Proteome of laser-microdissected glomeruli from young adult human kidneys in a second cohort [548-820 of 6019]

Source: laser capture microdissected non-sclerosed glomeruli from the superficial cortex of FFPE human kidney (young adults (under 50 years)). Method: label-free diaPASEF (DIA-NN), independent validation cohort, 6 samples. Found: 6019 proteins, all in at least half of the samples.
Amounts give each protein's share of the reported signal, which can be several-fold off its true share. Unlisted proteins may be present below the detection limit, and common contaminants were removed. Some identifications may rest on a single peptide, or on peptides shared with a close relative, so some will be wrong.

gene	protein	abundance (%)	found_in
RACK1	Small ribosomal subunit protein RACK1	0.035	6/6
GNAQ	Guanine nucleotide-binding protein G(q) subunit alpha	0.035	6/6
DECR1	2,4-dienoyl-CoA reductase [(3E)-enoyl-CoA-producing], mitochondrial	0.035	6/6
KHSRP	Far upstream element-binding protein 2	0.035	6/6
HAAO	3-hydroxyanthranilate 3,4-dioxygenase	0.035	6/6
SNX2	Sorting nexin-2	0.035	6/6
ACSM2A	Acyl-coenzyme A synthetase ACSM2A, mitochondrial	0.035	6/6
EML2	Echinoderm microtubule-associated protein-like 2	0.035	6/6
ITGAV	Integrin alpha-V	0.035	6/6
ARF6	ADP-ribosylation factor 6	0.035	6/6
ARPC1A	Actin-related protein 2/3 complex subunit 1A	0.035	6/6
FKBP1A	Peptidyl-prolyl cis-trans isomerase FKBP1A	0.035	6/6
PEA15	Astrocytic phosphoprotein PEA-15	0.035	6/6
RAN	GTP-binding nuclear protein Ran	0.035	6/6
LAP3	Cytosol aminopeptidase	0.035	6/6
STX7	Syntaxin-7	0.034	6/6
TMEM245	Transmembrane protein 245	0.034	6/6
CNN3	Calponin-3	0.034	6/6
RAB11B	Ras-related protein Rab-11B	0.034	6/6
PDCD6IP	Programmed cell death 6-interacting protein	0.034	6/6
CYFIP1	Cytoplasmic FMR1-interacting protein 1	0.034	6/6
ARHGDIB	Rho GDP-dissociation inhibitor 2	0.034	6/6
ST13	Hsc70-interacting protein	0.034	6/6
PPP2CB	Serine/threonine-protein phosphatase 2A catalytic subunit beta isoform	0.034	6/6
AP2S1	AP-2 complex subunit sigma	0.034	6/6
SET	Protein SET	0.034	6/6
DNAH6	Dynein axonemal heavy chain 6	0.034	5/6
CAPN1	Calpain-1 catalytic subunit	0.034	6/6
SLC25A4	ADP/ATP translocase 1	0.034	6/6
CKAP4	Cytoskeleton-associated protein 4	0.034	6/6
DDX1	ATP-dependent RNA helicase DDX1	0.034	6/6
GSTM3	Glutathione S-transferase Mu 3	0.034	6/6
VASP	Vasodilator-stimulated phosphoprotein	0.034	6/6
APOA4	Apolipoprotein A-IV	0.034	6/6
HLA-C	HLA class I histocompatibility antigen, C alpha chain	0.033	6/6
ACTR3	Actin-related protein 3	0.033	6/6
PRKAA1	5'-AMP-activated protein kinase catalytic subunit alpha-1	0.033	6/6
PFKL	ATP-dependent 6-phosphofructokinase, liver type	0.033	6/6
RPLP2	Large ribosomal subunit protein P2	0.033	6/6
ANXA11	Annexin A11	0.033	6/6
HNRNPA3	Heterogeneous nuclear ribonucleoprotein A3	0.033	6/6
ZNF185	Zinc finger protein 185	0.033	6/6
HDLBP	Vigilin	0.033	6/6
SRSF1	Serine/arginine-rich splicing factor 1	0.033	6/6
DBN1	Drebrin	0.033	6/6
UBE2V1	Ubiquitin-conjugating enzyme E2 variant 1	0.033	6/6
CAVIN1	Caveolae-associated protein 1	0.033	6/6
MYO1E	Unconventional myosin-Ie	0.033	6/6
CEACAM1	Cell adhesion molecule CEACAM1	0.032	6/6
HEBP1	Heme-binding protein 1	0.032	6/6
TSPO	Translocator protein	0.032	6/6
NAGK	N-acetyl-D-glucosamine kinase	0.032	6/6
TPP1	Tripeptidyl-peptidase 1	0.032	6/6
ARF4	ADP-ribosylation factor 4	0.032	6/6
MYO1D	Unconventional myosin-Id	0.032	6/6
NIPSNAP2	Protein NipSnap homolog 2	0.032	6/6
ARPC1B	Actin-related protein 2/3 complex subunit 1B	0.032	6/6
CORO1A	Coronin-1A	0.032	6/6
MAT2B	Methionine adenosyltransferase 2 subunit beta	0.032	6/6
CYB5A	Cytochrome b5	0.032	6/6
EFNB1	Ephrin-B1	0.032	6/6
NID2	Nidogen-2	0.032	6/6
FHL1	Four and a half LIM domains protein 1	0.032	6/6
PGRMC1	Membrane-associated progesterone receptor component 1	0.032	6/6
NPHS1	Nephrin	0.032	6/6
XRCC5	X-ray repair cross-complementing protein 5	0.032	6/6
OLA1	Obg-like ATPase 1	0.032	6/6
ANXA7	Annexin A7	0.032	6/6
HSPD1	60 kDa heat shock protein, mitochondrial	0.031	6/6
INHBE	Inhibin beta E chain	0.031	6/6
LRRC47	Leucine-rich repeat-containing protein 47	0.031	6/6
LAMP1	Lysosome-associated membrane glycoprotein 1	0.031	6/6
NIBAN2	Protein Niban 2	0.031	6/6
PCMT1	Protein-L-isoaspartate(D-aspartate) O-methyltransferase	0.031	6/6
DDX3X	ATP-dependent RNA helicase DDX3X	0.031	6/6
CRK	Adapter molecule crk	0.031	6/6
LIMS1	LIM and senescent cell antigen-like-containing domain protein 1	0.031	6/6
DNM1L	Dynamin-1-like protein	0.031	6/6
C4BPA	C4b-binding protein alpha chain	0.031	6/6
OSTF1	Osteoclast-stimulating factor 1	0.031	6/6
TMEM198	Transmembrane protein 198	0.031	6/6
RPL27	Large ribosomal subunit protein eL27	0.031	6/6
ATP6V1B2	V-type proton ATPase subunit B, brain isoform	0.031	6/6
GNAI3	Guanine nucleotide-binding protein G(i) subunit alpha-3	0.031	6/6
DCXR	L-xylulose reductase	0.03	6/6
COL14A1	Collagen alpha-1(XIV) chain	0.03	6/6
SDHB	Succinate dehydrogenase [ubiquinone] iron-sulfur subunit, mitochondrial	0.03	6/6
PCYOX1	Prenylcysteine oxidase 1	0.03	6/6
NPEPPS	Puromycin-sensitive aminopeptidase	0.03	6/6
ACO1	Cytoplasmic aconitate hydratase	0.03	6/6
ATP5PD	ATP synthase peripheral stalk subunit d, mitochondrial	0.03	6/6
ITIH4	Inter-alpha-trypsin inhibitor heavy chain H4	0.03	6/6
PECAM1	Platelet endothelial cell adhesion molecule	0.03	6/6
AK1	Adenylate kinase isoenzyme 1	0.03	6/6
USP14	Ubiquitin carboxyl-terminal hydrolase 14	0.03	6/6
RHOA	Transforming protein RhoA	0.03	6/6
TPD52L2	Tumor protein D54	0.03	6/6
IRAG2	Inositol 1,4,5-triphosphate receptor associated 2	0.03	6/6
GALK1	Galactokinase	0.03	6/6
PLG	Plasminogen	0.03	6/6
RAB6A	Ras-related protein Rab-6A	0.03	6/6
QDPR	Dihydropteridine reductase	0.03	6/6
NRGN	Neurogranin	0.03	6/6
PTPA	Serine/threonine-protein phosphatase 2A activator	0.03	6/6
SNX5	Sorting nexin-5	0.03	6/6
COPB2	Coatomer subunit beta'	0.03	6/6
DDC	Aromatic-L-amino-acid decarboxylase	0.03	6/6
IARS1	Isoleucine--tRNA ligase, cytoplasmic	0.03	6/6
SORBS2	Sorbin and SH3 domain-containing protein 2	0.029	6/6
ITGB3	Integrin beta-3	0.029	6/6
KIRREL1	Kin of IRRE-like protein 1	0.029	6/6
USP5	Ubiquitin carboxyl-terminal hydrolase 5	0.029	6/6
EMILIN1	EMILIN-1	0.029	6/6
RIDA	2-iminobutanoate/2-iminopropanoate deaminase	0.029	6/6
DHX9	ATP-dependent RNA helicase A	0.029	6/6
ATP6V1A	V-type proton ATPase catalytic subunit A	0.029	6/6
PAFAH1B1	Platelet-activating factor acetylhydrolase IB subunit beta	0.029	6/6
IFIT1B	Protein IFIT1 homolog B	0.029	6/6
CPNE1	Copine-1	0.029	6/6
GRB2	Growth factor receptor-bound protein 2	0.029	6/6
AHSG	Alpha-2-HS-glycoprotein	0.029	6/6
EHHADH	Peroxisomal bifunctional enzyme	0.029	6/6
TOM1L2	TOM1-like protein 2	0.029	6/6
RPL10	Large ribosomal subunit protein uL16	0.029	6/6
DCTN2	Dynactin subunit 2	0.029	6/6
AKR7A2	Aflatoxin B1 aldehyde reductase member 2	0.029	6/6
SLC25A24	Mitochondrial adenyl nucleotide antiporter SLC25A24	0.029	6/6
TRIP6	Thyroid receptor-interacting protein 6	0.029	6/6
ESYT1	Extended synaptotagmin-1	0.029	6/6
COL2A1	Collagen alpha-1(II) chain	0.029	6/6
TRIM28	Transcription intermediary factor 1-beta	0.028	6/6
SNRPD3	Small nuclear ribonucleoprotein Sm D3	0.028	6/6
KPNB1	Importin subunit beta-1	0.028	6/6
HDGF	Hepatoma-derived growth factor	0.028	6/6
SEC24B	Protein transport protein Sec24B	0.028	6/6
CLTB	Clathrin light chain B	0.028	6/6
RPS19	Small ribosomal subunit protein eS19	0.028	6/6
EIF4B	Eukaryotic translation initiation factor 4B	0.028	6/6
CAST	Calpastatin	0.028	6/6
PPP2R1A	Serine/threonine-protein phosphatase 2A 65 kDa regulatory subunit A alpha isoform	0.028	6/6
IGHG4	Immunoglobulin heavy constant gamma 4	0.028	6/6
DYSF	Dysferlin	0.028	6/6
ADRM1	Proteasomal ubiquitin receptor ADRM1	0.028	6/6
APEX1	DNA repair nuclease/redox regulator APEX1	0.028	6/6
EPB41L5	Band 4.1-like protein 5	0.028	6/6
RNPEP	Aminopeptidase B	0.028	6/6
GSTT1	Glutathione S-transferase theta-1	0.028	6/6
SDCBP	Syntenin-1	0.028	6/6
SFXN3	Sideroflexin-3	0.028	6/6
EMD	Emerin	0.028	6/6
RAB21	Ras-related protein Rab-21	0.028	6/6
CTNND1	Catenin delta-1	0.028	6/6
GPRC5A	Retinoic acid-induced protein 3	0.028	6/6
HRG	Histidine-rich glycoprotein	0.028	6/6
DLD	Dihydrolipoyl dehydrogenase, mitochondrial	0.028	6/6
NME1	Nucleoside diphosphate kinase A	0.028	6/6
AIF1	Allograft inflammatory factor 1	0.028	6/6
APOA2	Apolipoprotein A-II	0.027	6/6
CD2AP	CD2-associated protein	0.027	6/6
HNRNPDL	Heterogeneous nuclear ribonucleoprotein D-like	0.027	6/6
PSMA5	Proteasome subunit alpha type-5	0.027	6/6
DERA	Deoxyribose-phosphate aldolase	0.027	6/6
SARNP	SAP domain-containing ribonucleoprotein	0.027	6/6
CLIC4	Chloride intracellular channel protein 4	0.027	6/6
RPN1	Dolichyl-diphosphooligosaccharide--protein glycosyltransferase subunit 1	0.027	6/6
TMED10	Transmembrane emp24 domain-containing protein 10	0.027	6/6
RPS7	Small ribosomal subunit protein eS7	0.027	6/6
IVD	Isovaleryl-CoA dehydrogenase, mitochondrial	0.027	6/6
GRHPR	Glyoxylate reductase/hydroxypyruvate reductase	0.027	6/6
TUBB6	Tubulin beta-6 chain	0.027	6/6
NDUFA13	NADH dehydrogenase [ubiquinone] 1 alpha subcomplex subunit 13	0.027	6/6
SNTB1	Beta-1-syntrophin	0.027	6/6
PPP1CB	Serine/threonine-protein phosphatase PP1-beta catalytic subunit	0.027	6/6
AOC3	Amine oxidase [copper-containing] 3	0.027	6/6
HSPA12B	Heat shock 70 kDa protein 12B	0.027	6/6
RPL18A	Large ribosomal subunit protein eL20	0.027	6/6
KHK	Ketohexokinase	0.027	6/6
ANP32A	Acidic leucine-rich nuclear phosphoprotein 32 family member A	0.027	6/6
GAS2	Growth arrest-specific protein 2	0.027	6/6
PALS1	Protein PALS1	0.027	6/6
ARL3	ADP-ribosylation factor-like protein 3	0.027	6/6
UGT2B7	UDP-glucuronosyltransferase 2B7	0.027	6/6
NONO	Non-POU domain-containing octamer-binding protein	0.027	6/6
LEMD2	LEM domain-containing protein 2	0.026	6/6
MAPT	Microtubule-associated protein tau	0.026	6/6
TMPO	Lamina-associated polypeptide 2, isoforms beta/gamma	0.026	6/6
EIF3CL	Eukaryotic translation initiation factor 3 subunit C-like protein	0.026	6/6
ADD1	Alpha-adducin	0.026	6/6
NCL	Nucleolin	0.026	6/6
SLC25A1	Tricarboxylate transport protein, mitochondrial	0.026	6/6
RPL11	Large ribosomal subunit protein uL5	0.026	6/6
EML4	Echinoderm microtubule-associated protein-like 4	0.026	6/6
BBOX1	Gamma-butyrobetaine dioxygenase	0.026	6/6
KRT18	Keratin, type I cytoskeletal 18	0.026	6/6
HNRNPH3	Heterogeneous nuclear ribonucleoprotein H3	0.026	6/6
HADH	Hydroxyacyl-coenzyme A dehydrogenase, mitochondrial	0.026	6/6
HNRNPL	Heterogeneous nuclear ribonucleoprotein L	0.026	6/6
EPHX1	Epoxide hydrolase 1	0.026	6/6
DDX6	Probable ATP-dependent RNA helicase DDX6	0.026	6/6
TRAPPC3	Trafficking protein particle complex subunit 3	0.026	6/6
NDUFB4	NADH dehydrogenase [ubiquinone] 1 beta subcomplex subunit 4	0.026	6/6
DNM2	Dynamin-2	0.026	6/6
RRBP1	Ribosome-binding protein 1	0.026	6/6
UQCRFS1	Cytochrome b-c1 complex subunit Rieske, mitochondrial	0.026	6/6
UFM1	Ubiquitin-fold modifier 1	0.026	6/6
VWA1	von Willebrand factor A domain-containing protein 1	0.026	6/6
PSMA6	Proteasome subunit alpha type-6	0.026	6/6
APOB	Apolipoprotein B-100	0.026	6/6
CIRBP	Cold-inducible RNA-binding protein	0.026	6/6
PSMB3	Proteasome subunit beta type-3	0.026	6/6
RPL29	Large ribosomal subunit protein eL29	0.026	6/6
RALA	Ras-related protein Ral-A	0.026	6/6
AHCYL1	S-adenosylhomocysteine hydrolase-like protein 1	0.026	6/6
THY1	Thy-1 membrane glycoprotein	0.026	6/6
SNAPIN	SNARE-associated protein Snapin	0.026	6/6
GK	Glycerol kinase	0.026	6/6
HARS1	Histidine--tRNA ligase, cytoplasmic	0.026	6/6
FKBP2	Peptidyl-prolyl cis-trans isomerase FKBP2	0.025	6/6
ORM2	Alpha-1-acid glycoprotein 2	0.025	6/6
ATP6V1G1	V-type proton ATPase subunit G 1	0.025	6/6
PFKM	ATP-dependent 6-phosphofructokinase, muscle type	0.025	6/6
RPL22	Large ribosomal subunit protein eL22	0.025	6/6
ITGB5	Integrin beta-5	0.025	6/6
KHDRBS1	KH domain-containing, RNA-binding, signal transduction-associated protein 1	0.025	6/6
ACSM2B	Acyl-coenzyme A synthetase ACSM2B, mitochondrial	0.025	6/6
ADD3	Gamma-adducin	0.025	6/6
COX5B	Cytochrome c oxidase subunit 5B, mitochondrial	0.025	6/6
FABP5	Fatty acid-binding protein 5	0.025	6/6
PSMC4	26S proteasome regulatory subunit 6B	0.025	6/6
WARS1	Tryptophan--tRNA ligase, cytoplasmic	0.025	6/6
PSMA4	Proteasome subunit alpha type-4	0.025	6/6
SIRPA	Tyrosine-protein phosphatase non-receptor type substrate 1	0.025	6/6
PLCG2	1-phosphatidylinositol 4,5-bisphosphate phosphodiesterase gamma-2	0.025	6/6
HTRA1	Serine protease HTRA1	0.025	6/6
VPS26A	Vacuolar protein sorting-associated protein 26A	0.025	6/6
NDUFS1	NADH-ubiquinone oxidoreductase 75 kDa subunit, mitochondrial	0.025	6/6
GSTK1	Glutathione S-transferase kappa 1	0.025	6/6
NSF	Vesicle-fusing ATPase	0.025	6/6
PPP1R12A	Protein phosphatase 1 regulatory subunit 12A	0.025	6/6
ENG	Endoglin	0.025	6/6
AGMAT	Guanidino acid hydrolase, mitochondrial	0.025	6/6
TXNRD1	Thioredoxin reductase 1, cytoplasmic	0.025	6/6
C8G	Complement component C8 gamma chain	0.025	6/6
PEPD	Xaa-Pro dipeptidase	0.024	6/6
PPP1R12C	Protein phosphatase 1 regulatory subunit 12C	0.024	6/6
EPB41L2	Band 4.1-like protein 2	0.024	6/6
TCP1	T-complex protein 1 subunit alpha	0.024	6/6
PRKACA	cAMP-dependent protein kinase catalytic subunit alpha	0.024	6/6
ADIRF	Adipogenesis regulatory factor	0.024	6/6
KRAS	GTPase KRas	0.024	6/6
LAMB1	Laminin subunit beta-1	0.024	6/6
DDX5	Probable ATP-dependent RNA helicase DDX5	0.024	6/6
A1BG	Alpha-1B-glycoprotein	0.024	6/6
COL3A1	Collagen alpha-1(III) chain	0.024	6/6
EPS15L1	Epidermal growth factor receptor substrate 15-like 1	0.024	6/6
GJA5	Gap junction alpha-5 protein	0.024	6/6
CYB5R1	NADH-cytochrome b5 reductase 1	0.024	6/6
NIPSNAP1	Protein NipSnap homolog 1	0.024	6/6
JCHAIN	Immunoglobulin J chain	0.024	6/6
ALDH5A1	Succinate-semialdehyde dehydrogenase, mitochondrial	0.024	6/6
VPS29	Vacuolar protein sorting-associated protein 29	0.024	6/6
SUMO2	Small ubiquitin-related modifier 2	0.024	6/6
RPS8	Small ribosomal subunit protein eS8	0.024	6/6
PTH1R	Parathyroid hormone/parathyroid hormone-related peptide receptor	0.024	6/6
ALAD	Delta-aminolevulinic acid dehydratase	0.024	6/6
ITGA8	Integrin alpha-8	0.024	6/6
SAR1A	Small COPII coat GTPase SAR1A	0.024	6/6
SLC25A11	Mitochondrial 2-oxoglutarate/malate carrier protein	0.024	6/6
TRIOBP	TRIO and F-actin-binding protein	0.024	6/6
COPB1	Coatomer subunit beta	0.023	6/6
MOGS	Mannosyl-oligosaccharide glucosidase	0.023	6/6
RAB2A	Ras-related protein Rab-2A	0.023	6/6
ARHGEF12	Rho guanine nucleotide exchange factor 12	0.023	6/6